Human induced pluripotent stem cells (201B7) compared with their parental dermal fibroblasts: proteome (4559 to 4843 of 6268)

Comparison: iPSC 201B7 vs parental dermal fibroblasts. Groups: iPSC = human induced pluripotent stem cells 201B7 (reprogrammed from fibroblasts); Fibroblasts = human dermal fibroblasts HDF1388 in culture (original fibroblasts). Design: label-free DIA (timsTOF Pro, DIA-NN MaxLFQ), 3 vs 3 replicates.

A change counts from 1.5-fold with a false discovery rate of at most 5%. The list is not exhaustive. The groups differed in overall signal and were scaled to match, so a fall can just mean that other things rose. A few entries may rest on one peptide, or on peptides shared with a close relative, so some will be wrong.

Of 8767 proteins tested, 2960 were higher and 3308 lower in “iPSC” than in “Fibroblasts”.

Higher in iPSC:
gene	description	fold_change	q
TADA3	Transcriptional adapter 3	2.1-fold	0.0004
SF3B5	Splicing factor 3B subunit 5	2.1-fold	1e-05
RRM1	Ribonucleoside-diphosphate reductase large subunit	2.1-fold	0.002
NUDT21	Cleavage and polyadenylation specificity factor subunit 5	2.1-fold	2e-06
ZBTB40	Zinc finger and BTB domain-containing protein 40	2.1-fold	0.001
GMDS	GDP-mannose 4,6 dehydratase	2.1-fold	3e-06
TENT4B	Terminal nucleotidyltransferase 4B	2.1-fold	4e-05
TMEM97	Sigma intracellular receptor 2	2.1-fold	0.02
SNRPD2	Small nuclear ribonucleoprotein Sm D2	2.1-fold	0.002
MVD	Diphosphomevalonate decarboxylase	2.1-fold	4e-05
WDR5	WD repeat-containing protein 5	2.1-fold	5e-06
NAA15	N-alpha-acetyltransferase 15, NatA auxiliary subunit	2.1-fold	9e-06
CBR4	3-oxoacyl-[acyl-carrier-protein] reductase	2.1-fold	0.001
KRI1	Protein KRI1 homolog	2.1-fold	6e-05
GULP1	PTB domain-containing engulfment adapter protein 1	2.1-fold	0.0003
YBEY	Endoribonuclease YbeY	2.1-fold	0.0009
PES1	Pescadillo homolog	2.1-fold	1e-05
PRDX6	Peroxiredoxin-6	2.1-fold	1e-05
PSME3IP1	PSME3-interacting protein	2.1-fold	1e-05
PSMG1	Proteasome assembly chaperone 1	2.1-fold	3e-05
ERCC8	DNA excision repair protein ERCC-8	2.1-fold	0.004
NUDCD1	NudC domain-containing protein 1	2.1-fold	5e-06
CD320	CD320 antigen	2.1-fold	2e-05
DNAAF5	Dynein axonemal assembly factor 5	2.1-fold	4e-06
ERG28	Ergosterol biosynthetic protein 28 homolog	2.1-fold	1e-05
SLTM	SAFB-like transcription modulator	2.1-fold	4e-06
DKC1	H/ACA ribonucleoprotein complex subunit DKC1	2.1-fold	5e-06
FBXL12	F-box/LRR-repeat protein 12	2.1-fold	0.0008
TRAF3IP1	TRAF3-interacting protein 1	2.1-fold	0.003
ABT1	Activator of basal transcription 1	2.1-fold	3e-05
UAP1	UDP-N-acetylhexosamine pyrophosphorylase	2.1-fold	0.006
RBMX	RNA-binding motif protein, X chromosome	2.1-fold	1e-05
PAIP2	Polyadenylate-binding protein-interacting protein 2	2.1-fold	0.0005
USP39	Ubiquitin carboxyl-terminal hydrolase 39	2.1-fold	7e-06
MYG1	MYG1 exonuclease	2.1-fold	4e-06
SNRPF	Small nuclear ribonucleoprotein F	2.1-fold	0.03
LDHB	L-lactate dehydrogenase B chain	2.1-fold	1e-05
BTAF1	TATA-binding protein-associated factor 172	2.1-fold	0.0001
GUF1	Translation factor GUF1, mitochondrial	2.1-fold	0.0001
SRSF6	Serine/arginine-rich splicing factor 6	2.1-fold	0.0001
RCOR2	REST corepressor 2	2.1-fold	0.0008
CHURC1	Protein Churchill	2.1-fold	0.001
PRPF3	U4/U6 small nuclear ribonucleoprotein Prp3	2.1-fold	2e-05
C8orf33	UPF0488 protein C8orf33	2.1-fold	3e-05
DRG1	Developmentally-regulated GTP-binding protein 1	2.1-fold	3e-06
CD2AP	CD2-associated protein	2.1-fold	6e-05
TAF4	Transcription initiation factor TFIID subunit 4	2.1-fold	0.0001
CHD2	Chromodomain-helicase-DNA-binding protein 2	2.1-fold	9e-05
ARMC6	Armadillo repeat-containing protein 6	2.1-fold	0.0002
COQ5	2-methoxy-6-polyprenyl-1,4-benzoquinol methylase, mitochondrial	2.1-fold	2e-05
EZR	Ezrin	2.1-fold	5e-06
CSTF2	Cleavage stimulation factor subunit 2	2.1-fold	3e-06
NUP160	Nuclear pore complex protein Nup160	2.1-fold	6e-06
ZBTB43	Zinc finger and BTB domain-containing protein 43	2.1-fold	0.002
PDCL	Phosducin-like protein	2.1-fold	0.0002
GEMIN5	Gem-associated protein 5	2.1-fold	1e-05
STEEP1	STING ER exit protein	2.1-fold	0.006
SRP14	Signal recognition particle 14 kDa protein	2.1-fold	3e-06
SRRT	Serrate RNA effector molecule homolog	2.1-fold	2e-05
XPO7	Exportin-7	2.1-fold	2e-05
TMEM209	Transmembrane protein 209	2.1-fold	0.0001
SNW1	SNW domain-containing protein 1	2.1-fold	9e-06
MACF1	Microtubule-actin cross-linking factor 1, isoforms 1/2/3/4/5	2.1-fold	4e-06
ZNF668	Zinc finger protein 668	2.1-fold	0.001
FAM50A	Protein FAM50A	2.1-fold	5e-05
FAM98B	Protein FAM98B	2.1-fold	5e-05
TRIAP1	TP53-regulated inhibitor of apoptosis 1	2.1-fold	0.0001
ORMDL1	ORM1-like protein 1	2.1-fold	0.001
ASXL2	Putative Polycomb group protein ASXL2	2.1-fold	0.003
NSA2	Ribosome biogenesis protein NSA2 homolog	2.1-fold	9e-05
DVL2	Segment polarity protein dishevelled homolog DVL-2	2.1-fold	0.0002
UTP25	U3 small nucleolar RNA-associated protein 25 homolog	2.1-fold	0.0002
NRDE2	Nuclear exosome regulator NRDE2	2.1-fold	0.002
LUC7L3	Luc7-like protein 3	2.1-fold	4e-06
TAF15	TATA-binding protein-associated factor 2N	2.1-fold	0.002
SLC39A10	Zinc transporter ZIP10	2.1-fold	2e-05
SF3B6	Splicing factor 3B subunit 6	2.1-fold	1e-05
ZNF318	Zinc finger protein 318	2.1-fold	7e-05
DHDDS	Dehydrodolichyl diphosphate synthase complex subunit DHDDS	2.1-fold	0.0009
SLC35E1	Solute carrier family 35 member E1	2-fold	0.001
TBC1D7	TBC1 domain family member 7	2-fold	0.009
DHX9	ATP-dependent RNA helicase A	2-fold	3e-06
MCL1	Induced myeloid leukemia cell differentiation protein Mcl-1	2-fold	8e-05
SCAI	Protein SCAI	2-fold	0.0005
ELL	RNA polymerase II elongation factor ELL	2-fold	0.0004
UCK2	Uridine-cytidine kinase 2	2-fold	0.0006
SCO1	Protein SCO1 homolog, mitochondrial	2-fold	0.003
SRSF11	Serine/arginine-rich splicing factor 11	2-fold	7e-05
ECD	Protein ecdysoneless homolog	2-fold	0.004
PHGDH	D-3-phosphoglycerate dehydrogenase	2-fold	0.0002
BTF3L4	Transcription factor BTF3 homolog 4	2-fold	0.03
HSBP1	Heat shock factor-binding protein 1	2-fold	0.001
STC1	Stanniocalcin-1	2-fold	0.01
VEZF1	Vascular endothelial zinc finger 1	2-fold	0.0007
ATG4C	Cysteine protease ATG4C	2-fold	0.0005
NUDT3	Diphosphoinositol polyphosphate phosphohydrolase 1	2-fold	2e-05
PPP6R3	Serine/threonine-protein phosphatase 6 regulatory subunit 3	2-fold	5e-05
NOL7	U3 small nucleolar RNA-associated protein NOL7	2-fold	8e-06
CAMK4	Calcium/calmodulin-dependent protein kinase type IV	2-fold	0.01
MRPL28	Large ribosomal subunit protein bL28m	2-fold	3e-05
LCOR	Ligand-dependent corepressor	2-fold	0.001
KAT5	Histone acetyltransferase KAT5	2-fold	0.003
EXOSC6	Exosome complex component MTR3	2-fold	5e-05
DDX24	ATP-dependent RNA helicase DDX24	2-fold	5e-06
UBE2V2	Ubiquitin-conjugating enzyme E2 variant 2	2-fold	0.0005
CFAP298	Cilia- and flagella-associated protein 298	2-fold	0.0005
LSM6	U6 snRNA-associated Sm-like protein LSm6	2-fold	5e-05
MKI67	Proliferation marker protein Ki-67	2-fold	0.02
SF3B2	Splicing factor 3B subunit 2	2-fold	6e-06
PSMA3	Proteasome subunit alpha type-3	2-fold	2e-05
MRPS26	Small ribosomal subunit protein mS26	2-fold	3e-05
DNAJC19	Mitochondrial import inner membrane translocase subunit TIM14	2-fold	0.0002
PEX26	Peroxisome assembly protein 26	2-fold	0.0006
NUDT1	Oxidized purine nucleoside triphosphate hydrolase	2-fold	3e-05
UGCG	Ceramide glucosyltransferase	2-fold	0.001
CNBP	CCHC-type zinc finger nucleic acid binding protein	2-fold	5e-05
HSPA2	Heat shock-related 70 kDa protein 2	2-fold	2e-05
XRCC6	X-ray repair cross-complementing protein 6	2-fold	2e-06
GABPA	GA-binding protein alpha chain	2-fold	8e-05
HSPBP1	Hsp70-binding protein 1	2-fold	6e-06
WEE1	Wee1-like protein kinase	2-fold	0.0008
CEP43	Centrosomal protein 43	2-fold	0.0005
MCAM	Cell surface glycoprotein MUC18	2-fold	0.001
TOR4A	Torsin-4A	2-fold	0.03
MRPL58	Large ribosomal subunit protein mL62	2-fold	4e-05
SS18	Protein SSXT	2-fold	0.0001
CPT2	Carnitine O-palmitoyltransferase 2, mitochondrial	2-fold	1e-05
TASOR2	Protein TASOR 2	2-fold	0.0003
GATC	Glutamyl-tRNA(Gln) amidotransferase subunit C, mitochondrial	2-fold	2e-05
TTC4	Tetratricopeptide repeat protein 4	2-fold	2e-05
BCL2L12	Bcl-2-like protein 12	2-fold	0.001
SUOX	Sulfite oxidase, mitochondrial	2-fold	0.002
EBNA1BP2	Probable rRNA-processing protein EBP2	2-fold	4e-06
RRP9	U3 small nucleolar RNA-interacting protein 2	2-fold	1e-05
FASTKD5	FAST kinase domain-containing protein 5, mitochondrial	2-fold	0.0006
NAA20	N-alpha-acetyltransferase 20	2-fold	5e-05
HAUS5	HAUS augmin-like complex subunit 5	2-fold	3e-05
CCDC137	Coiled-coil domain-containing protein 137	2-fold	0.0001
FBXO22	F-box only protein 22	2-fold	1e-05
DDX31	ATP-dependent DNA helicase DDX31	2-fold	0.0004
TIAL1	Nucleolysin TIAR	2-fold	0.005
NMD3	60S ribosomal export protein NMD3	2-fold	0.0001

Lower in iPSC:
gene	protein	fold_change	q
TTC39C	Tetratricopeptide repeat protein 39C	2.3-fold	4e-06
MVB12A	Multivesicular body subunit 12A	2.3-fold	4e-06
LDLR	Low-density lipoprotein receptor	2.3-fold	0.0001
SQSTM1	Sequestosome-1	2.3-fold	1e-05
MYL9	Myosin regulatory light polypeptide 9	2.3-fold	0.0001
SCCPDH	Saccharopine dehydrogenase-like oxidoreductase	2.3-fold	5e-06
ATG2B	Autophagy-related protein 2 homolog B	2.3-fold	4e-05
HDAC8	Histone deacetylase 8	2.3-fold	0.0007
AP5S1	AP-5 complex subunit sigma-1	2.3-fold	0.001
RDH14	Retinol dehydrogenase 14	2.3-fold	0.0003
RMC1	Regulator of MON1-CCZ1 complex	2.3-fold	1e-05
ATP2C1	Calcium-transporting ATPase type 2C member 1	2.3-fold	4e-06
DDX54	ATP-dependent RNA helicase DDX54	2.3-fold	0.0002
FN3KRP	Ketosamine-3-kinase	2.3-fold	1e-05
TLCD3A	TLC domain-containing protein 3A	2.3-fold	0.0002
SMPD4	Sphingomyelin phosphodiesterase 4	2.3-fold	6e-05
STXBP1	Syntaxin-binding protein 1	2.3-fold	2e-05
TPK1	Thiamine pyrophosphokinase 1	2.3-fold	0.01
AP1S2	AP-1 complex subunit sigma-2	2.3-fold	0.002
GM2A	Ganglioside GM2 activator	2.3-fold	2e-05
SHARPIN	Sharpin	2.3-fold	0.0001
TMED3	Transmembrane emp24 domain-containing protein 3	2.3-fold	0.0001
ACSS2	Acetyl-coenzyme A synthetase, cytoplasmic	2.3-fold	0.0001
PPIL3	Peptidyl-prolyl cis-trans isomerase-like 3	2.3-fold	0.004
FMNL3	Formin-like protein 3	2.3-fold	9e-05
CNST	Consortin	2.3-fold	0.005
GDPGP1	GDP-D-glucose phosphorylase 1	2.3-fold	0.002
RBKS	Ribokinase	2.3-fold	0.001
EIF4E3	Eukaryotic translation initiation factor 4E type 3	2.3-fold	0.0009
EXOC8	Exocyst complex component 8	2.3-fold	3e-06
PMM2	Phosphomannomutase 2	2.3-fold	1e-06
ZBTB44	Zinc finger and BTB domain-containing protein 44	2.3-fold	0.0007
RTN2	Reticulon-2	2.3-fold	0.0004
TMX4	Thioredoxin-related transmembrane protein 4	2.3-fold	2e-05
HIBADH	3-hydroxyisobutyrate dehydrogenase, mitochondrial	2.3-fold	1e-05
FPGT	Fucose-1-phosphate guanylyltransferase	2.3-fold	8e-05
RGP1	RAB6A-GEF complex partner protein 2	2.3-fold	8e-05
GIPC1	PDZ domain-containing protein GIPC1	2.3-fold	4e-06
SERBP1	SERPINE1 mRNA-binding protein 1	2.3-fold	0.0003
IPO13	Importin-13	2.3-fold	2e-05
CDH2	Cadherin-2	2.3-fold	0.0003
WASF2	Actin-binding protein WASF2	2.3-fold	0.0001
RNF213	E3 ubiquitin-protein ligase RNF213	2.3-fold	5e-06
ZDHHC5	Palmitoyltransferase ZDHHC5	2.3-fold	3e-05
SDCCAG8	Serologically defined colon cancer antigen 8	2.3-fold	0.0004
RAC2	Ras-related C3 botulinum toxin substrate 2	2.3-fold	0.001
PREB	Guanine nucleotide-exchange factor SEC12	2.3-fold	9e-06
PEX12	Peroxisome assembly protein 12	2.3-fold	0.0005
PLEKHG4	Puratrophin-1	2.3-fold	0.0008
ZNF667	Zinc finger protein 667	2.3-fold	9e-05
RP2	Protein XRP2	2.3-fold	7e-05
CTDSP1	Carboxy-terminal domain RNA polymerase II polypeptide A small phosphatase 1	2.3-fold	7e-05
DNMT1	DNA (cytosine-5)-methyltransferase 1	2.3-fold	0.0009
FAM3C	Protein FAM3C	2.3-fold	4e-05
TRIP4	Activating signal cointegrator 1	2.3-fold	3e-05
RBMS2	RNA-binding motif, single-stranded-interacting protein 2	2.3-fold	0.0004
NSMAF	Protein FAN	2.3-fold	6e-05
FSCN1	Fascin	2.3-fold	1e-06
ARPC5	Actin-related protein 2/3 complex subunit 5	2.3-fold	2e-05
MAP3K3	Mitogen-activated protein kinase kinase kinase 3	2.3-fold	0.0004
VPS41	Vacuolar protein sorting-associated protein 41 homolog	2.3-fold	8e-06
ARHGEF1	Rho guanine nucleotide exchange factor 1	2.3-fold	4e-06
FIS1	Mitochondrial fission 1 protein	2.3-fold	5e-05
STK3	Serine/threonine-protein kinase 3	2.3-fold	0.0002
IKBKG	NF-kappa-B essential modulator	2.3-fold	4e-06
GSS	Glutathione synthetase	2.3-fold	2e-06
POMT1	Protein O-mannosyl-transferase 1	2.3-fold	0.0009
FAM120C	Constitutive coactivator of PPAR-gamma-like protein 2	2.3-fold	4e-05
PXN	Paxillin	2.2-fold	2e-05
PIP4P1	Type 1 phosphatidylinositol 4,5-bisphosphate 4-phosphatase	2.2-fold	0.0005
RAB19	Ras-related protein Rab-19	2.2-fold	0.0008
TRAF7	E3 ubiquitin-protein ligase TRAF7	2.2-fold	0.004
HEBP2	Heme-binding protein 2	2.2-fold	7e-05
HK1	Hexokinase-1	2.2-fold	2e-06
LAP3	Cytosol aminopeptidase	2.2-fold	2e-06
IL10RB	Interleukin-10 receptor subunit beta	2.2-fold	0.001
PARP12	Protein mono-ADP-ribosyltransferase PARP12	2.2-fold	0.0001
NHSL3	NHS-like protein 3	2.2-fold	2e-05
PHETA2	Sesquipedalian-2	2.2-fold	0.003
PPP1R12A	Protein phosphatase 1 regulatory subunit 12A	2.2-fold	3e-06
C2CD2	C2 domain-containing protein 2	2.2-fold	0.002
EXOC6B	Exocyst complex component 6B	2.2-fold	3e-06
PPP1CB	Serine/threonine-protein phosphatase PP1-beta catalytic subunit	2.2-fold	3e-06
MLLT3	Protein AF-9	2.2-fold	0.01
PRDX5	Peroxiredoxin-5, mitochondrial	2.2-fold	2e-05
FERRY3	Ferry endosomal RAB5 effector complex subunit 3	2.2-fold	0.0007
SH3GL1	Endophilin-A2	2.2-fold	0.001
GORASP1	Golgi reassembly-stacking protein 1	2.2-fold	0.002
SPNS1	Protein spinster homolog 1	2.2-fold	9e-05
LRPAP1	Alpha-2-macroglobulin receptor-associated protein	2.2-fold	3e-06
HEMK2	Methyltransferase HEMK2	2.2-fold	0.0004
ARMCX3	Armadillo repeat-containing X-linked protein 3	2.2-fold	4e-05
PYCR3	Pyrroline-5-carboxylate reductase 3	2.2-fold	3e-05
OPA3	Optic atrophy 3 protein	2.2-fold	0.0008
TMCO4	Transmembrane and coiled-coil domain-containing protein 4	2.2-fold	0.0005
PPP1R11	E3 ubiquitin-protein ligase PPP1R11	2.2-fold	0.0008
ACBD3	Golgi resident protein GCP60	2.2-fold	4e-06
AXL	Tyrosine-protein kinase receptor UFO	2.2-fold	0.0001
STAT5A	Signal transducer and activator of transcription 5A	2.2-fold	0.0001
FADS3	Fatty acid desaturase 3	2.2-fold	3e-05
RAB21	Ras-related protein Rab-21	2.2-fold	7e-06
TUBGCP3	Gamma-tubulin complex component 3	2.2-fold	2e-05
IL13RA1	Interleukin-13 receptor subunit alpha-1	2.2-fold	0.001
SLC38A2	Sodium-coupled neutral amino acid symporter 2	2.2-fold	0.0001
ATG9A	Autophagy-related protein 9A	2.2-fold	1e-05
BAG1	BAG family molecular chaperone regulator 1	2.2-fold	0.001
PRDX4	Peroxiredoxin-4	2.2-fold	1e-05
CLDN3	Claudin-3	2.2-fold	0.001
CNP	2',3'-cyclic-nucleotide 3'-phosphodiesterase	2.2-fold	3e-06
LHPP	Phospholysine phosphohistidine inorganic pyrophosphate phosphatase	2.2-fold	0.0005
RHOQ	Rho-related GTP-binding protein RhoQ	2.2-fold	0.001
CDC42BPB	Serine/threonine-protein kinase MRCK beta	2.2-fold	1e-05
STAU1	Double-stranded RNA-binding protein Staufen homolog 1	2.2-fold	0.0004
GRN	Progranulin	2.2-fold	0.0006
OVCA2	Esterase OVCA2	2.2-fold	5e-05
ALG5	Dolichyl-phosphate beta-glucosyltransferase	2.2-fold	4e-06
CCDC82	Coiled-coil domain-containing protein 82	2.2-fold	0.006
PIP4K2A	Phosphatidylinositol 5-phosphate 4-kinase type-2 alpha	2.2-fold	4e-05
SH3GLB1	Endophilin-B1	2.2-fold	8e-06
BCAT2	Branched-chain-amino-acid aminotransferase, mitochondrial	2.2-fold	0.0005
SEPTIN2	Septin-2	2.2-fold	5e-06
KANK1	KN motif and ankyrin repeat domain-containing protein 1	2.2-fold	2e-05
TNK2	Activated CDC42 kinase 1	2.2-fold	0.004
MAFF	Transcription factor MafF	2.2-fold	0.02
SNX4	Sorting nexin-4	2.2-fold	3e-05
RAD23A	UV excision repair protein RAD23 homolog A	2.2-fold	2e-05
CABLES1	CDK5 and ABL1 enzyme substrate 1	2.2-fold	6e-05
RETREG2	Reticulophagy regulator 2	2.2-fold	0.0001
STX16	Syntaxin-16	2.2-fold	0.02
RIC8A	Chaperone Ric-8A	2.2-fold	2e-05
ARHGAP17	Rho GTPase-activating protein 17	2.2-fold	5e-06
MYO18A	Unconventional myosin-XVIIIa	2.2-fold	3e-06
RAB7A	Ras-related protein Rab-7a	2.2-fold	3e-06
RAB10	Ras-related protein Rab-10	2.2-fold	4e-06
AZI2	5-azacytidine-induced protein 2	2.2-fold	0.009
MCC	Colorectal mutant cancer protein	2.2-fold	0.0002
HOMER3	Homer protein homolog 3	2.2-fold	8e-05
EXOC3	Exocyst complex component 3	2.2-fold	2e-05
CPSF4	Cleavage and polyadenylation specificity factor subunit 4	2.2-fold	3e-05
PKM	Pyruvate kinase PKM	2.2-fold	3e-05
WASHC2A	WASH complex subunit 2A	2.2-fold	3e-05
DCAF5	DDB1- and CUL4-associated factor 5	2.2-fold	0.0002
GRHPR	Glyoxylate reductase/hydroxypyruvate reductase	2.2-fold	0.0002